**S-adenosylmethionine synthase isoform type-2 (MAT2A), Homo sapiens [P31153] (entries 1 to 241 of 1207)**

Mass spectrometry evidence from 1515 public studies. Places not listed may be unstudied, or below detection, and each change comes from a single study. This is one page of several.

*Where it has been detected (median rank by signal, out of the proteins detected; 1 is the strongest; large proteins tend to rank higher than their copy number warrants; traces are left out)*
LUHMES cells: rank 160 of 4700 (2 studies, 100 to 220)
UM-UC-3 cells: rank 220 of 4100 (2 studies, 210 to 220)
BLM cells: rank 300 of 7700 (1 study)
1321N1 cells: rank 360 of 11000 (1 study)
SNU-423 cells: rank 290 of 6600 (1 study)
IMR-32 cells: rank 200 of 3200 (1 study)
MNT-1 cells: rank 280 of 5800 (2 studies, 88 to 460)
HEK293A cells: rank 240 of 4400 (1 study)
neural stem cells: rank 340 of 8400 (2 studies, 280 to 400)
hESC-derived organoids: rank 320 of 7200 (1 study)
pericytes (Homo sapiens with Human immunodeficiency virus 1 with Severe acute respiratory syndrome coronavirus 2): rank 300 of 6500 (1 study)
A375R cells: rank 280 of 5600 (1 study)
MAST109 cells: rank 350 of 8700 (1 study)
pericytes: rank 310 of 6500 (1 study)
GSC456 glioblastoma stem cells: rank 320 of 7000 (1 study)
293T cells (Homo sapiens with Severe acute respiratory syndrome coronavirus 2): rank 340 of 7600 (1 study)
PLB-985 cells: rank 300 of 5900 (1 study)
Jurkat cells: rank 310 of 5900 (18 studies, middle half 220 to 520)
LS180 cells: rank 430 of 11000 (1 study)
92-1 cells: rank 220 of 2900 (1 study)
mammary epithelial and breast cancer cell lines: rank 270 of 4300 (1 study)
pericytes (Homo sapiens with Severe acute respiratory syndrome coronavirus 2): rank 330 of 6500 (1 study)
HT-29 cells: rank 350 of 7100 (6 studies, 290 to 1200)
OCI-AML5 cells: rank 320 of 5900 (1 study)
A549 cells (Homo sapiens with Influenza A virus): rank 350 of 7100 (4 studies, 320 to 940)
trophectoderm-like cells: rank 390 of 8600 (1 study)
renal proximal tubular epithelial cells (Homo sapiens with BK polyomavirus): rank 370 of 7500 (1 study)
BT-549 cells: rank 330 of 5900 (4 studies, 260 to 780)
WM239A cells: rank 360 of 7200 (1 study)
LS1034 cells: rank 380 of 7900 (1 study)
Mast97 cells: rank 400 of 8700 (1 study)
SK-MEL-147 cells: rank 390 of 8000 (1 study)
pluripotent stem cells: rank 330 of 5600 (1 study)
SCC61 cells: rank 260 of 3300 (1 study)
cholangiocytes: rank 390 of 7500 (1 study)
CHME3 cells: rank 280 of 3800 (1 study)
OV81.2 cells: rank 380 of 7200 (1 study)
A375 cells: rank 340 of 5600 (16 studies, middle half 320 to 470)
ventricular zone: rank 230 of 2600 (1 study)
HBEC3-KT cells: rank 310 of 4600 (1 study)
renal proximal tubular epithelial cells: rank 400 of 7500 (1 study)
U1 cells (Homo sapiens with Human immunodeficiency virus 1): rank 370 of 6400 (1 study)
MD55A3 cells: rank 400 of 7700 (1 study)
A549-ACE2 cells (Homo sapiens with Severe acute respiratory syndrome coronavirus 2): rank 350 of 5700 (3 studies, 350 to 390)
colon cancer cells: rank 360 of 6100 (1 study)
differentiated neural progenitor cells: rank 360 of 5900 (1 study)
PSN1 cells: rank 440 of 8900 (1 study)
143B cells: rank 310 of 4500 (1 study)
SNU-387 cells: rank 370 of 6300 (2 studies, 180 to 560)
Flp-In T-REx 293 cells: rank 430 of 8300 (1 study)
A431/CCKBR cells: rank 280 of 3500 (1 study)
fibroblasts (Homo sapiens with Human betaherpesvirus 5): rank 390 of 6900 (1 study)
JeKo-1 cells: rank 350 of 5500 (1 study)
KM12C cells: rank 390 of 6800 (1 study)
SIG-M5 cells: rank 360 of 5800 (1 study)
EGI-1 cells: rank 360 of 5800 (1 study)
DU145 cells: rank 380 of 6200 (2 studies, 320 to 430)
glioma stem cells: rank 400 of 7000 (3 studies, 300 to 430)
RS4;11 cells: rank 360 of 5800 (1 study)
Flp-In 293 cells: rank 420 of 7700 (1 study)
A549-ACE2 cells (Homo sapiens with Severe acute respiratory syndrome-related coronavirus): rank 360 of 5700 (1 study)
EOL-1 cells: rank 370 of 5900 (1 study)
lymphoma cell lines: rank 460 of 9100 (1 study)
SK-MEL-28 cells: rank 400 of 7000 (2 studies, 340 to 470)
SKM-1 cells: rank 380 of 6000 (1 study)
UT-7 cells: rank 380 of 5900 (1 study)
telencephalic organoids: rank 380 of 5900 (1 study)
SK-N-SH cells (Homo sapiens with Severe acute respiratory syndrome coronavirus 2): rank 340 of 4600 (1 study)
EA.hy926 cells: rank 440 of 7900 (2 studies, 330 to 560)
RD cells: rank 440 of 7700 (2 studies, 270 to 610)
neuroblastoma cells: rank 310 of 3800 (1 study)
tumor pericytes: rank 370 of 5600 (1 study)
SEM cells: rank 450 of 8100 (1 study)
hematopoietic stem cells: rank 300 of 3500 (1 study)
A549 cells: rank 400 of 6200 (32 studies, middle half 320 to 530)
KCNR cells: rank 480 of 8700 (1 study)
OKF6/TERT1 cells: rank 330 of 4100 (1 study)
CHP-212 cells: rank 230 of 1900 (1 study)
AC16 cells (Homo sapiens with Severe acute respiratory syndrome coronavirus 2): rank 340 of 4400 (1 study)
A673 cells: rank 400 of 5900 (2 studies, 280 to 520)
HAP1 cells: rank 440 of 7000 (10 studies, middle half 390 to 530)
HEK293 Flp-In cells: rank 480 of 8400 (1 study)
THP-1 cells (Homo sapiens with Semliki Forest virus): rank 370 of 4900 (1 study)
Ramos cells: rank 350 of 4500 (5 studies, 260 to 520)
LM3 cells: rank 380 of 5300 (1 study)
kidney tubules: rank 370 of 5000 (1 study)
SUM159PT cells: rank 400 of 5600 (6 studies, 110 to 960)
Mono-Mac-6 cells: rank 410 of 6000 (1 study)
osteosarcoma cells: rank 450 of 7100 (1 study)
Calu-3 cells: rank 460 of 7400 (2 studies, 440 to 480)
A549-ACE2 cells: rank 400 of 5700 (3 studies, 360 to 430)
T-ALL cells: rank 460 of 7500 (1 study)
1BR3-hTERT cells: rank 460 of 7400 (1 study)
giant cell tumor of bone cells: rank 450 of 7000 (1 study)
cancer cell lines: rank 450 of 6900 (2 studies, 430 to 470)
SW1463 cells: rank 510 of 8600 (1 study)
MOLT-4 cells: rank 410 of 5600 (2 studies, 370 to 450)
T-REx-293 cells: rank 460 of 7100 (2 studies, 420 to 500)
SW480 cells: rank 450 of 6700 (8 studies, middle half 420 to 550)
A2780 cells: rank 430 of 6100 (4 studies, 280 to 1200)
SW620 cells: rank 390 of 5000 (6 studies, 260 to 470)
induced pluripotent stem cells: rank 460 of 7000 (20 studies, middle half 360 to 550)
HUVEC-CS cells: rank 430 of 5900 (1 study)
MM6 cells: rank 430 of 5900 (1 study)
SU-DIPGXIII cells: rank 290 of 2600 (1 study)
H9 embryonic stem cells: rank 380 of 4600 (1 study)
iPSC-derived myoblasts: rank 430 of 5700 (1 study)
pancreatic cancer cells: rank 450 of 6300 (3 studies, 410 to 1500)
LX-2 cells: rank 490 of 7300 (2 studies, 480 to 500)
KG-1 cells: rank 440 of 6000 (1 study)
iPSC-derived microglia: rank 400 of 4800 (4 studies, 300 to 780)
SH-SY5Y cells: rank 480 of 7100 (15 studies, middle half 420 to 550)
CD8+ CAR-T cells: rank 460 of 6400 (1 study)
JSQ-3 cells: rank 330 of 3300 (1 study)
LN-229 cells: rank 310 of 2900 (1 study)
NLF cells: rank 340 of 3600 (1 study)
RD cells (Homo sapiens with Enterovirus A71): rank 300 of 2600 (1 study)
SD-1 cells: rank 440 of 5700 (1 study)
bladder cancer cell lines: rank 410 of 4900 (1 study)
MEG-01 cells: rank 500 of 7300 (2 studies, 300 to 710)
mature monocyte-derived dendritic cells: rank 360 of 3800 (1 study)
Calu-3 cells (Homo sapiens with Severe acute respiratory syndrome coronavirus 2): rank 510 of 7400 (4 studies, 280 to 750)
KMS-34 cells: rank 400 of 4700 (1 study)
PNT1A cells: rank 430 of 5300 (1 study)
SQ20B cells: rank 340 of 3200 (1 study)
NB1 cells: rank 540 of 8300 (2 studies, 260 to 820)
ML-2 cells: rank 450 of 5800 (1 study)
HEL cells: rank 440 of 5500 (1 study)
patient-derived glioblastoma cells: rank 380 of 4100 (1 study)
QBI-293 cells: rank 500 of 7000 (1 study)
LS174T cells: rank 410 of 4700 (2 studies, 390 to 440)
patient-derived tumoroids: rank 490 of 6600 (1 study)
ES-2 cells: rank 420 of 4800 (1 study)
embryonic stem cells: rank 510 of 7100 (6 studies, 100 to 730)
double-positive cells: rank 460 of 5800 (1 study)
MKN cells: rank 290 of 2200 (1 study)
medulloblastoma tumor: rank 560 of 8300 (1 study)
entorhinal cortex: rank 430 of 4800 (1 study)
ME-1 cells: rank 470 of 5800 (1 study)
SKOV3-IP1 cells: rank 490 of 6300 (1 study)
NB4 cells: rank 430 of 4900 (2 studies, 420 to 450)
pheochromocytoma cells: rank 370 of 3600 (1 study)
MDA-MB-468 cells: rank 490 of 6200 (4 studies, 360 to 850)
cultured cancer cells: rank 570 of 8300 (1 study)
HPNE cells: rank 440 of 4900 (1 study)
neural progenitor cells: rank 390 of 4000 (6 studies, 260 to 680)
SK-MEL-2 cells: rank 500 of 6600 (1 study)
T24 cells: rank 410 of 4400 (4 studies, 230 to 700)
brain endothelial cells: rank 580 of 8500 (1 study)
MelJuSo cells: rank 440 of 5000 (2 studies, 360 to 520)
A549 cells (Homo sapiens with Severe acute respiratory syndrome coronavirus 2): rank 400 of 4100 (4 studies, 240 to 430)
WPMY-1 cells: rank 350 of 3100 (1 study)
HUVEC: rank 490 of 6000 (7 studies, 320 to 780)
NT2-D1 cells: rank 440 of 4800 (1 study)
LP-1 cells: rank 570 of 8100 (1 study)
KM12SM cells: rank 520 of 6700 (1 study)
HCC1937 cells: rank 400 of 4100 (1 study)
NT2 cells: rank 500 of 6100 (2 studies, 440 to 550)
H1299 cells: rank 540 of 7300 (3 studies, 500 to 560)
MUTZ-3 cells: rank 410 of 4200 (1 study)
HCT116 cells: rank 470 of 5400 (31 studies, middle half 420 to 610)
AC16 cells: rank 510 of 6500 (2 studies, 390 to 640)
HGEK-16 gingival keratinocytes (Homo sapiens with Aggregatibacter aphrophilus with Aggregatibacter actinomycetemcomitans): rank 370 of 3300 (1 study)
CD34+ hematopoietic stem/progenitor cells: rank 540 of 7000 (1 study)
RKO cells: rank 480 of 5600 (8 studies, middle half 310 to 660)
gastric cancer cell lines: rank 560 of 7500 (1 study)
HGEK-16 gingival keratinocytes (Homo sapiens with Aggregatibacter actinomycetemcomitans): rank 380 of 3300 (1 study)
SeAx cells: rank 380 of 3500 (1 study)
medulloblastoma: rank 570 of 7700 (2 studies, 540 to 610)
A549 cells (Homo sapiens with Influenza B virus): rank 480 of 5300 (1 study)
OCI-AML3 cells: rank 430 of 4300 (3 studies, 430 to 960)
HGEK-16 gingival keratinocytes (Homo sapiens with Aggregatibacter aphrophilus): rank 380 of 3300 (1 study)
cervical squamous cell carcinoma cells: rank 530 of 6300 (1 study)
H4 neuroglioma cells: rank 390 of 3500 (1 study)
RC-K8 cells: rank 590 of 7800 (1 study)
HT-1080 cells: rank 470 of 5000 (5 studies, 250 to 820)
HL-60 cells: rank 450 of 4600 (6 studies, 310 to 530)
OECM-1 cells: rank 540 of 6700 (1 study)
293T cells: rank 490 of 5400 (2 studies, 350 to 630)
choroid plexus organoids: rank 530 of 6300 (1 study)
C3A cells: rank 390 of 3400 (1 study)
CaOV3 cells: rank 480 of 5000 (1 study)
DLD-1 cells: rank 460 of 4600 (7 studies, 270 to 660)
GAMG cells: rank 560 of 7000 (2 studies, 340 to 790)
HGEK-16 gingival keratinocytes: rank 380 of 3100 (1 study)
lentoid bodies: rank 630 of 8700 (1 study)
BE(2)-C cells: rank 500 of 5400 (2 studies, 350 to 650)
SNU-C5 cells (Homo sapiens with Escherichia coli): rank 650 of 9100 (1 study)
MM.1S cells: rank 510 of 5600 (8 studies, middle half 470 to 640)
Ewing sarcoma cells: rank 580 of 7300 (1 study)
BJ-5ta cells: rank 550 of 6400 (1 study)
monocyte-derived mature dendritic cells: rank 430 of 3900 (1 study)
HEK293 cells: rank 500 of 5300 (54 studies, middle half 350 to 580)
iPSC-derived retinal pigment epithelium: rank 600 of 7600 (1 study)
leukemic stem/progenitor cells: rank 610 of 7800 (1 study)
low-grade serous ovarian carcinoma cell lines: rank 510 of 5500 (1 study)
MV4-11 cells: rank 550 of 6300 (6 studies, 330 to 820)
SaOS-2 cells: rank 510 of 5400 (2 studies, 280 to 740)
KG-1a cells: rank 540 of 6000 (1 study)
tumor interstitial fluid: rank 330 of 2200 (1 study)
JHOC-5 cells: rank 580 of 6900 (2 studies, 460 to 700)
mobilized peripheral blood CD34+ cells: rank 640 of 8300 (1 study)
NCH82 cells: rank 360 of 2600 (1 study)
bone marrow mesenchymal stem cells: rank 450 of 4000 (3 studies, 410 to 500)
cultured breast cell line: rank 600 of 6900 (1 study)
SNU-C5 cells: rank 640 of 8000 (1 study)
C1R cells: rank 340 of 2200 (1 study)
A431 cells: rank 570 of 6200 (4 studies, 330 to 870)
stem cell-derived cerebral organoids: rank 540 of 5600 (1 study)
SiHa cells (Homo sapiens with Human papillomavirus type 16): rank 460 of 3900 (1 study)
prostate cancer cells: rank 610 of 7100 (3 studies, 550 to 980)
SK-HEP-1 cells: rank 440 of 3600 (1 study)
luminal progenitor cells: rank 560 of 5800 (1 study)
H1792 cells: rank 400 of 2900 (1 study)
IMR-90 cells: rank 640 of 7500 (1 study)
Kasumi-1 cells: rank 500 of 4500 (3 studies, 420 to 540)
BT40 cells: rank 500 of 4600 (1 study)
coronary artery endothelial cells: rank 470 of 3900 (4 studies, 430 to 540)
blastocyst: rank 570 of 5800 (1 study)
peripheral blood leukocytes: rank 480 of 4100 (1 study)
HD-MB03 cells: rank 490 of 4300 (2 studies, 360 to 620)
MIA PaCa-2 cells: rank 540 of 5200 (12 studies, middle half 440 to 670)
K562 cells: rank 580 of 6000 (22 studies, middle half 340 to 840)
AMO-1 cells: rank 470 of 3900 (2 studies, 290 to 660)
OMM2.5 cells: rank 440 of 3400 (1 study)
PL-21 cells: rank 570 of 5700 (1 study)
iPSC-derived cardiac cells: rank 630 of 6800 (1 study)
pancreatic duct-like organoids: rank 540 of 5200 (2 studies, 400 to 690)
mature monocyte-derived dendritic cells (Homo sapiens with human herpesvirus 2): rank 470 of 3800 (1 study)
SK-OV-3 cells: rank 500 of 4400 (4 studies, 430 to 750)
nasal epithelium ALI culture (Homo sapiens with Severe acute respiratory syndrome coronavirus 2): rank 500 of 4300 (1 study)
OCI cells: rank 410 of 2900 (1 study)
MCF10A cells: rank 440 of 3400 (11 studies, middle half 380 to 650)
NCI-H1650 cells: rank 440 of 3300 (1 study)
HEK293T cells (Homo sapiens with Severe acute respiratory syndrome coronavirus 2): rank 550 of 5200 (1 study)
KM12L4a cells: rank 570 of 5600 (1 study)
SNU-475 cells: rank 240 of 1000 (1 study)
astrocytes (Homo sapiens with Severe acute respiratory syndrome coronavirus 2): rank 570 of 5600 (1 study)
lung adenocarcinoma cells: rank 640 of 7100 (2 studies, 640 to 650)
Huh7 cells (Homo sapiens with Severe acute respiratory syndrome coronavirus 2): rank 590 of 5900 (2 studies, 490 to 690)
iPSC-derived astrocytes (Homo sapiens with JC polyomavirus): rank 670 of 7600 (1 study)